## Felis catus HMGB3 HMG box domain-containing protein

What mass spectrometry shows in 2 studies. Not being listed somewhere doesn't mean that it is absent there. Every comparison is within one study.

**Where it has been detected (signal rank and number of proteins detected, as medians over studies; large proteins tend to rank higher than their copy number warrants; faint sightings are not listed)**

oocytes; rank 1400 of 3200 (1 study)
renal medulla; rank 1600 of 2400 (1 study)
renal cortex; rank 1700 of 2600 (1 study)